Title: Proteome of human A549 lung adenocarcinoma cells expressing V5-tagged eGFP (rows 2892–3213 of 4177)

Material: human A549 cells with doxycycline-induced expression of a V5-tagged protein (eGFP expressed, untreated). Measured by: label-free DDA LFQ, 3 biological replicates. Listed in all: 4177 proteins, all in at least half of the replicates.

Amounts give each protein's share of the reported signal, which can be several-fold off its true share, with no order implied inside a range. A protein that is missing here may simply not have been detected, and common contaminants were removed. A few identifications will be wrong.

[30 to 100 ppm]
symbol	description
AAR2	Protein AAR2 homolog
ABCB10	ATP-binding cassette sub-family B member 10, mitochondrial
ABCB6	ATP-binding cassette sub-family B member 6
ABR	Active breakpoint cluster region-related protein
ACADS	Short-chain specific acyl-CoA dehydrogenase, mitochondrial
ADAM9	Disintegrin and metalloproteinase domain-containing protein 9
AGTRAP	Type-1 angiotensin II receptor-associated protein
AKAP13	A-kinase anchor protein 13
AKAP8	A-kinase anchor protein 8
ALG2	Alpha-1,3/1,6-mannosyltransferase ALG2
ALG5	Dolichyl-phosphate beta-glucosyltransferase
APOO	MICOS complex subunit MIC26
APOOL	MICOS complex subunit MIC27
ARFGAP1	ADP-ribosylation factor GTPase-activating protein 1
ARHGAP12	Rho GTPase-activating protein 12
ARHGAP17	Rho GTPase-activating protein 17
ARHGEF28	Rho guanine nucleotide exchange factor 28
ASH2L	Set1/Ash2 histone methyltransferase complex subunit ASH2
ATP6V1D	V-type proton ATPase subunit D
ATRX	Transcriptional regulator ATRX
ATXN10	Ataxin-10
B4GALT1	Beta-1,4-galactosyltransferase 1
BAD	Bcl2-associated agonist of cell death
BIRC6	Dual E2 ubiquitin-conjugating enzyme/E3 ubiquitin-protein ligase BIRC6
BPTF	Nucleosome-remodeling factor subunit BPTF
BRD2	Bromodomain-containing protein 2
BROX	BRO1 domain-containing protein BROX
C1GALT1	Glycoprotein-N-acetylgalactosamine 3-beta-galactosyltransferase 1
C9orf78	Splicing factor C9orf78
CADM1	Cell adhesion molecule 1
CARM1	Histone-arginine methyltransferase CARM1
CBX8	Chromobox protein homolog 8
CCDC9	Coiled-coil domain-containing protein 9
CD109	CD109 antigen
CD38	ADP-ribosyl cyclase/cyclic ADP-ribose hydrolase 1
CDK2	Cyclin-dependent kinase 2
CDK9	Cyclin-dependent kinase 9
CFDP1	Craniofacial development protein 1
CHD1L	Chromodomain-helicase-DNA-binding protein 1-like
CHMP7	Charged multivesicular body protein 7
CIP2A	Protein CIP2A
CISD3	CDGSH iron-sulfur domain-containing protein 3, mitochondrial
CLASP2	CLIP-associating protein 2
CNN2	Calponin-2
CNOT2	CCR4-NOT transcription complex subunit 2
CNOT3	CCR4-NOT transcription complex subunit 3
CNOT9	CCR4-NOT transcription complex subunit 9
COMMD2	COMM domain-containing protein 2
COMMD3	COMM domain-containing protein 3
COMTD1	Catechol O-methyltransferase domain-containing protein 1
COQ3	Ubiquinone biosynthesis O-methyltransferase, mitochondrial
CRIP2	Cysteine-rich protein 2
CUL4A	Cullin-4A
CUSTOS	Protein CUSTOS
CUTC	Copper homeostasis protein cutC homolog
CWC22	Pre-mRNA-splicing factor CWC22 homolog
CWC27	Spliceosome-associated protein CWC27 homolog
CXXC1	CXXC-type zinc finger protein 1
CYSTM1	Cysteine-rich and transmembrane domain-containing protein 1
DCTN4	Dynactin subunit 4
DDX41	Probable ATP-dependent RNA helicase DDX41
DHODH	Dihydroorotate dehydrogenase (quinone), mitochondrial
DHX37	Probable ATP-dependent RNA helicase DHX37
DHX38	Pre-mRNA-splicing factor ATP-dependent RNA helicase PRP16
DNAAF5	Dynein axonemal assembly factor 5
DOCK5	Dedicator of cytokinesis protein 5
DPH5	Diphthine methyl ester synthase
DPP9	Dipeptidyl peptidase 9
DUSP23	Dual specificity protein phosphatase 23
EED	Polycomb protein EED
EHHADH	Peroxisomal bifunctional enzyme
EIF2B3	Translation initiation factor eIF2B subunit gamma
EIF2B4	Translation initiation factor eIF2B subunit delta
ELMOD2	ELMO domain-containing protein 2
ERBIN	Erbin
EXOC1	Exocyst complex component 1
EXOC6B	Exocyst complex component 6B
EXOC7	Exocyst complex component 7
EXOSC9	Exosome complex component RRP45
FAM20B	Glycosaminoglycan xylosylkinase
FAR1	Fatty acyl-CoA reductase 1
FIGNL1	Fidgetin-like protein 1
FILIP1	Filamin-A-interacting protein 1
FKBP15	FK506-binding protein 15
FKBP5	Peptidyl-prolyl cis-trans isomerase FKBP5
FLYWCH2	FLYWCH family member 2
FMNL1	Formin-like protein 1
FNDC3B	Fibronectin type III domain-containing protein 3B
GADD45GIP1	Large ribosomal subunit protein mL64
GALNS	N-acetylgalactosamine-6-sulfatase
GAPVD1	GTPase-activating protein and VPS9 domain-containing protein 1
GDA	Guanine deaminase
GEMIN4	Gem-associated protein 4
GGCT	Gamma-glutamylcyclotransferase
GMFB	Glia maturation factor beta
GNPAT	Dihydroxyacetone phosphate acyltransferase
GOLGA1	Golgin subfamily A member 1
GOLGA4	Golgin subfamily A member 4
GPC6	Glypican-6
GPHN	Gephyrin
GRAMD1A	Protein Aster-A
HACL1	2-hydroxyacyl-CoA lyase 1
HARS2	Histidine--tRNA ligase, mitochondrial
HDDC3	Guanosine-3',5'-bis(diphosphate) 3'-pyrophosphohydrolase MESH1
HPGD	15-hydroxyprostaglandin dehydrogenase [NAD(+)]
IL6ST	Interleukin-6 receptor subunit beta
INTS14	Integrator complex subunit 14
INTS4	Integrator complex subunit 4
IRF3	Interferon regulatory factor 3
ISY1	Pre-mRNA-splicing factor ISY1 homolog
ITGA2	Integrin alpha-2
ITPRIP	Inositol 1,4,5-trisphosphate receptor-interacting protein
KIDINS220	Kinase D-interacting substrate of 220 kDa
KIF11	Kinesin-like protein KIF11
KIFBP	KIF-binding protein
KRR1	KRR1 small subunit processome component homolog
LAMA5	Laminin subunit alpha-5
LCMT1	Leucine carboxyl methyltransferase 1
LDLR	Low-density lipoprotein receptor
LMCD1	LIM and cysteine-rich domains protein 1
LSS	Lanosterol synthase
MAK16	Protein MAK16 homolog
MAP4K4	Mitogen-activated protein kinase kinase kinase kinase 4
MAPK14	Mitogen-activated protein kinase 14
MCEE	Methylmalonyl-CoA epimerase, mitochondrial
MCRIP1	Mapk-regulated corepressor-interacting protein 1
MED15	Mediator of RNA polymerase II transcription subunit 15
MEPCE	7SK snRNA methylphosphate capping enzyme
MET	Hepatocyte growth factor receptor
METTL26	Methyltransferase-like 26
MLF2	Myeloid leukemia factor 2
MMS19	MMS19 nucleotide excision repair protein homolog
MPG	DNA-3-methyladenine glycosylase
MRI1	Methylthioribose-1-phosphate isomerase
MTCH1	Mitochondrial carrier homolog 1
MUL1	Mitochondrial ubiquitin ligase activator of NFKB 1
MXRA7	Matrix-remodeling-associated protein 7
MYH14	Myosin-14
NAA25	N-alpha-acetyltransferase 25, NatB auxiliary subunit
NAGLU	Alpha-N-acetylglucosaminidase
NCBP2	Nuclear cap-binding protein subunit 2
NDC1	Nucleoporin NDC1
NECTIN3	Nectin-3
NEDD4L	E3 ubiquitin-protein ligase NEDD4-like
NELFB	Negative elongation factor B
NFIC	Nuclear factor 1 C-type
NHEJ1	Non-homologous end-joining factor 1
NMD3	60S ribosomal export protein NMD3
NOL10	Nucleolar protein 10
NOL8	Nucleolar protein 8
NSD2	Histone-lysine N-methyltransferase NSD2
NSMCE3	Non-structural maintenance of chromosomes element 3 homolog
NSUN4	5-cytosine rRNA methyltransferase NSUN4
NSUN5	28S rRNA (cytosine-C(5))-methyltransferase
PAF1	RNA polymerase II-associated factor 1 homolog
PALS1	Protein PALS1
PARP4	Protein mono-ADP-ribosyltransferase PARP4
PCF11	Pre-mRNA cleavage complex 2 protein Pcf11
PDE4D	3',5'-cyclic-AMP phosphodiesterase 4D
PDIA5	Protein disulfide-isomerase A5
PGM2	Phosphopentomutase
PHF23	PHD finger protein 23
PITPNB	Phosphatidylinositol transfer protein beta isoform
PLCD3	1-phosphatidylinositol 4,5-bisphosphate phosphodiesterase delta-3
PLEKHG3	Pleckstrin homology domain-containing family G member 3
PM20D2	Xaa-Arg dipeptidase
POGZ	Pogo transposable element with ZNF domain
POLD1	DNA polymerase delta catalytic subunit
POLE3	DNA polymerase epsilon subunit 3
POLE4	DNA polymerase epsilon subunit 4
POLR1B	DNA-directed RNA polymerase I subunit RPA2
POLR2L	DNA-directed RNA polymerases I, II, and III subunit RPABC5
PON3	Serum paraoxonase/lactonase 3
POP7	Ribonuclease P protein subunit p20
PPIE	Peptidyl-prolyl cis-trans isomerase E
PPM1A	Protein phosphatase 1A
PPM1B	Protein phosphatase 1B
PPOX	Protoporphyrinogen oxidase
PPP1R2/PPP1R2B	Protein phosphatase inhibitor 2
PPP2R5D	Serine/threonine-protein phosphatase 2A 56 kDa regulatory subunit delta isoform
PPP4R3A	Serine/threonine-protein phosphatase 4 regulatory subunit 3A
PRPF38A	Pre-mRNA-splicing factor 38A
PRRC1	Protein PRRC1
PRRC2A	Protein PRRC2A
PTER	N-acetyltaurine hydrolase
PTPRJ	Receptor-type tyrosine-protein phosphatase eta
PUS7	Pseudouridylate synthase 7 homolog
QTRT2	Queuine tRNA-ribosyltransferase accessory subunit 2
RAB11A	Ras-related protein Rab-11A
RAB3GAP2	Rab3 GTPase-activating protein non-catalytic subunit
RBBP9	Serine hydrolase RBBP9
RBM22	Pre-mRNA-splicing factor RBM22
RCC1L	RCC1-like G exchanging factor-like protein
RIOX1	Ribosomal oxygenase 1
RMDN3	Regulator of microtubule dynamics protein 3
RNF13	E3 ubiquitin-protein ligase RNF13
ROCK1	Rho-associated protein kinase 1
SAP130	Histone deacetylase complex subunit SAP130
SAP30BP	SAP30-binding protein
SCAF1	Splicing factor, arginine/serine-rich 19
SCAF11	Protein SCAF11
SCAF8	SR-related and CTD-associated factor 8
SCLY	Selenocysteine lyase
SCRN2	Secernin-2
SDAD1	Protein SDA1 homolog
SEC23B	Protein transport protein Sec23B
SELENBP1	Methanethiol oxidase
SEPTIN6	Septin-6
SERPINB9	Serpin B9
SERPINE1	Plasminogen activator inhibitor 1
SETD7	Histone-lysine N-methyltransferase SETD7
SGPL1	Sphingosine-1-phosphate lyase 1
SH3KBP1	SH3 domain-containing kinase-binding protein 1
SLC12A7	Solute carrier family 12 member 7
SMARCA2/SMARCA4	SWI/SNF-related matrix-associated actin-dependent regulator of chromatin subfamily A member 2
SMC6	Structural maintenance of chromosomes protein 6
SPAG5	Sperm-associated antigen 5
SPOUT1	28S rRNA (uridine-N(3))-methyltransferase
SPRYD4	SPRY domain-containing protein 4
SQLE	Squalene monooxygenase
SRI	Sorcin
SRPRA	Signal recognition particle receptor subunit alpha
SSU72	RNA polymerase II subunit A C-terminal domain phosphatase SSU72
STX7	Syntaxin-7
STXBP2	Syntaxin-binding protein 2
SUN1	SUN domain-containing protein 1
SURF1	Surfeit locus protein 1
SYF2	Pre-mRNA-splicing factor SYF2
SYNE1	Nesprin-1
TARS2	Threonine--tRNA ligase, mitochondrial
TBC1D10B	TBC1 domain family member 10B
TCF25	Ribosome quality control complex subunit TCF25
TERF2	Telomeric repeat-binding factor 2
TGFBI	Transforming growth factor-beta-induced protein ig-h3
TIMM10B	Mitochondrial import inner membrane translocase subunit Tim10 B
TMBIM6	Bax inhibitor 1
TMEM179B	Transmembrane protein 179B
TMUB1	Transmembrane and ubiquitin-like domain-containing protein 1
TOMM34	Mitochondrial import receptor subunit TOM34
TRRAP	Transformation/transcription domain-associated protein
TSEN34	tRNA-splicing endonuclease subunit Sen34
TTI1	TELO2-interacting protein 1 homolog
UBAP2	Ubiquitin-associated protein 2
UBE2C	Ubiquitin-conjugating enzyme E2 C
UBE2H	Ubiquitin-conjugating enzyme E2 H
UBLCP1	Ubiquitin-like domain-containing CTD phosphatase 1
URI1	Unconventional prefoldin RPB5 interactor 1
USH1C	Harmonin
USP36	Ubiquitin carboxyl-terminal hydrolase 36
UTRN	Utrophin
VMA21	Vacuolar ATPase assembly integral membrane protein VMA21
VPS13C	Intermembrane lipid transfer protein VPS13C
VRK2	Serine/threonine-protein kinase VRK2
VWA8	von Willebrand factor A domain-containing protein 8
WNK1	Serine/threonine-protein kinase WNK1
XPC	DNA repair protein complementing XP-C cells
ZCCHC8	Zinc finger CCHC domain-containing protein 8
ZMAT2	Zinc finger matrin-type protein 2
ZW10	Centromere/kinetochore protein zw10 homolog

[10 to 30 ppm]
gene	description
ABCB7	Iron-sulfur clusters transporter ABCB7, mitochondrial
ACTR10	Actin-related protein 10
ADGRG1	Adhesion G-protein coupled receptor G1
AKAP17A	A-kinase anchor protein 17A
ANP32E	Acidic leucine-rich nuclear phosphoprotein 32 family member E
APLP2	Amyloid beta precursor like protein 2
APPL1	DCC-interacting protein 13-alpha
CAVIN2	Caveolae-associated protein 2
CDK11B	Cyclin-dependent kinase 11B
CHAMP1	Chromosome alignment-maintaining phosphoprotein 1
DCTN6	Dynactin subunit 6
DDX51	ATP-dependent RNA helicase DDX51
DHX57	Putative ATP-dependent RNA helicase DHX57
DTX2	Probable E3 ubiquitin-protein ligase DTX2
DUS2	tRNA-dihydrouridine(20) synthase [NAD(P)+]-like
DUSP12	Dual specificity protein phosphatase 12
EMC4	ER membrane protein complex subunit 4
EP300	Histone acetyltransferase p300
FAM3C	Protein FAM3C
FLAD1	FAD synthase
FRG1	Protein FRG1
GCDH	Glutaryl-CoA dehydrogenase, mitochondrial
GNA11	Guanine nucleotide-binding protein subunit alpha-11
GOSR2	Golgi SNAP receptor complex member 2
INTS5	Integrator complex subunit 5
MAGED2	Melanoma-associated antigen D2
MCCC1	Methylcrotonoyl-CoA carboxylase subunit alpha, mitochondrial
MICU2	Calcium uptake protein 2, mitochondrial
MRRF	Ribosome-recycling factor, mitochondrial
MSRB3	Methionine-R-sulfoxide reductase B3
MTA1	Metastasis-associated protein MTA1
MYRF	Myelin regulatory factor
NUDCD2	NudC domain-containing protein 2
NUSAP1	Nucleolar and spindle-associated protein 1
ORC3	Origin recognition complex subunit 3
PACSIN3	Protein kinase C and casein kinase substrate in neurons protein 3
PGP	Glycerol-3-phosphate phosphatase
PLK1	Serine/threonine-protein kinase PLK1
PPP4C	Serine/threonine-protein phosphatase 4 catalytic subunit
PXN	Paxillin
RAI1	Retinoic acid-induced protein 1
RBBP6	E3 ubiquitin-protein ligase RBBP6
RPS19BP1	Active regulator of SIRT1
SETD3	Actin-histidine N-methyltransferase
SH3GLB1	Endophilin-B1
SIRPA	Tyrosine-protein phosphatase non-receptor type substrate 1
SKIC2	Superkiller complex protein 2
SMAD3	Mothers against decapentaplegic homolog 3
SMARCB1	SWI/SNF-related matrix-associated actin-dependent regulator of chromatin subfamily B member 1
SPTLC2	Serine palmitoyltransferase 2
STBD1	Starch-binding domain-containing protein 1
TAOK1	Serine/threonine-protein kinase TAO1
TIMM21	Mitochondrial import inner membrane translocase subunit Tim21
TOR1A	Torsin-1A
TRAF2	TNF receptor-associated factor 2
TRMT61B	tRNA (adenine(58)-N(1))-methyltransferase, mitochondrial
TXNDC15	Thioredoxin domain-containing protein 15
UBE2G1	Ubiquitin-conjugating enzyme E2 G1
UBR5	E3 ubiquitin-protein ligase UBR5
VPS51	Vacuolar protein sorting-associated protein 51 homolog
VTI1B	Vesicle transport through interaction with t-SNAREs homolog 1B
XPO5	Exportin-5
ZNF593	Zinc finger protein 593